Title: Mus musculus N-acetyllactosaminide beta-1,3-N-acetylglucosaminyltransferase 2 (B3GNT2) [Q9Z222]

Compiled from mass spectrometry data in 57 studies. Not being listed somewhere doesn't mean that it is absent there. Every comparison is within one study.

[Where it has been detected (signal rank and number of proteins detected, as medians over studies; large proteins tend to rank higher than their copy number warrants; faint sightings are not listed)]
- cerebrospinal fluid — rank 760 of 2200 (3 studies, 700 to 1600)
- urine — rank 930 of 2000 (1 study)
- blood plasma — rank 860 of 1600 (2 studies, 540 to 1200)
- blood myeloid cells — rank 2100 of 6000 (1 study)
- MIN6 cells — rank 3500 of 8300 (1 study)
- bone marrow-derived macrophages — rank 3200 of 7200 (2 studies, 1900 to 4600)
- pancreatic islets — rank 3800 of 8500 (2 studies, 3700 to 3900)
- Hoxb8-derived neutrophils — rank 2600 of 3900 (1 study)
- calvaria — rank 2800 of 4600 (1 study)
- bone marrow — rank 3300 of 6200 (1 study)
- colon epithelial cells — rank 3500 of 6800 (3 studies, 2700 to 5000)
- brain endothelial cells — rank 3300 of 5500 (1 study)
- Th17 cells — rank 3500 of 6000 (1 study)
- pelvis — rank 3600 of 6100 (1 study)
- hematopoietic progenitor cells — rank 3800 of 6600 (1 study)
- ML-1 cells — rank 3900 of 7000 (1 study)
- forearm bone — rank 3800 of 6400 (1 study)
- immortalized bone marrow-derived macrophages — rank 3300 of 4900 (1 study)
- lymph node T cells — rank 4000 of 7000 (1 study)
- AML cells — rank 3600 of 5600 (1 study)
- hepatocytes — rank 4500 of 7100 (2 studies, 3900 to 5100)
- Th2 cells — rank 4600 of 7200 (1 study)
- femur — rank 4300 of 6200 (1 study)
- CD8+ T cells — rank 4600 of 6800 (1 study)
- intestinal epithelial cells — rank 4800 of 7300 (1 study)
- liver — rank 5300 of 8600 (4 studies, 4900 to 6000)
- kidney — rank 5000 of 7400 (3 studies, 1200 to 7200)
- hepatoma cells — rank 5500 of 8600 (1 study)
- IMG microglial cells — rank 5400 of 8100 (1 study)
- embryonic fibroblasts — rank 5600 of 8500 (2 studies, 5500 to 5700)
- glomeruli — rank 6800 of 9700 (1 study)

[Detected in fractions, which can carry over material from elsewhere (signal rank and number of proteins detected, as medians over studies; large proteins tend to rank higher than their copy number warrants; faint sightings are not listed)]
- 8661 pancreatic cancer cells, culture medium — rank 580 of 2600 (1 study)
- pancreatic cancer cells, culture medium — rank 740 of 2800 (1 study)
- bone marrow, membranes — rank 2000 of 8500 (1 study)

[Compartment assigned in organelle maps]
- endoplasmic reticulum and golgi apparatus — E14TG2a cells

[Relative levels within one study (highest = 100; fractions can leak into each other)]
- fractions of 4T1 cells: motile vesicles 100, 2800 g pellet 40, blebbisomes 24, small extracellular vesicles 22, down to large extracellular vesicles 14

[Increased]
- primary B cells from mouse lymph nodes, activated in culture | rapamycin vs no rapamycin, both with anti-IgM + anti-CD40 + IL-4 | 1.9× (n=3)
- B cells purified from lymph nodes of adult C57BL/6 mice | anti-IgM (40 h) vs naive | 2× (n=3)
- B cells purified from lymph nodes of adult C57BL/6 mice | anti-IgM + anti-CD40 + IL-4 (40 h) vs naive | 1.7× (n=3)
- B cells purified from lymph nodes of adult C57BL/6 mice | anti-IgM + IL-4 (40 h) vs naive | 1.5× (n=3)
- primary CD4+ T cells from mice transduced with a Foxk1 vector vs primary CD4+ T cells from mice transduced with an empty vector | FOXK1 overexpression vs empty vector, non-stimulated | 1.5× (n=4)
- primary CD4+ T cells from mice transduced with an empty vector | CD3/CD28 activation for 24 h vs non-stimulated, empty vector | 4.3× (n=4)
- primary CD4+ T cells from mice transduced with an empty vector | CD3/CD28 activation for 48 h vs non-stimulated, empty vector | 6.3× (n=4)
- CD8+ T cells from wild-type mice | CD3/CD28 stimulation for 48 h vs not stimulated, Foxk1 knockout | 3.4× (n=4)
- EpCAM+ colonic epithelial cells sorted from distal colon of C57BL/6 mice | C. rodentium-attached vs non-attached cells, wild-type infection at 6 dpi | 1.3× (n=3)
- mouse Hepa1-6 hepatoma cells | 6-AN/Cys@ZIF-8 (24 h) vs untreated | 1.9× (n=4)
- cytoplasmic fraction of livers from 3-month-old C57BL/6 mice | hepatocyte-specific Atg7 knockout vs control | 4.4×
- cytoplasmic fraction of livers from 3-month-old C57BL/6 mice | hepatocyte Atg7 knockout with p62 S351A vs control | 4.2×
- primary hepatocytes isolated from liver of adult male C57BL/6NTac mice and 2D-cultured vs liver of adult male C57BL/6NTac mice | 24 h 2D culture of primary hepatocytes vs whole liver | 1.7× (n=8)

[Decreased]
- secreted proteins in concentrated culture supernatant of mouse 9091 pancreatic cancer cells | trametinib plus nintedanib (3 days) vs untreated | 1.7× (n=3)
- secreted proteins in concentrated culture supernatant of mouse 9091 pancreatic cancer cells | trametinib plus nintedanib (7 days) vs untreated | 2.2× (n=3)
- primary B cells from mouse lymph nodes | activated vs naive | 2.9× (n=3)
- bone marrow-derived macrophages differentiated in vitro with M-CSF from C57BL/6J mice | LPS plus dexamethasone vs LPS alone (24 h) | 1.6× (n=4)
- EpCAM+ colonic epithelial cells sorted from distal colon of C57BL/6 mice | wild-type C. rodentium-attached cells (6 dpi) vs uninfected | 1.3× (n=3)
- EpCAM+ colonic epithelial cells sorted from distal colon of C57BL/6 mice | CRM12 C. rodentium-attached cells (6 dpi) vs uninfected | 1.3× (n=3)
- intestinal epithelial cells isolated from the colon of mice | wild-type Citrobacter rodentium infection vs uninfected | 1.4× (n=2)
- serum-free conditioned medium of mouse RAW264.7 macrophage cells | DMXAA (4 h) vs DMSO | 2× (n=3)
- right ventricle of mice | Pkp2 conditional knockout vs control | 1.8× (n=5)

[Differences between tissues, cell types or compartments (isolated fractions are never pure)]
- extracellular vesicles from mouse 4T1 breast cancer cells | MoVes vs small EVs | 5.1× higher (n=3)
- extracellular vesicles from mouse 4T1 breast cancer cells | MoVes vs large EVs | 6.2× higher (n=3)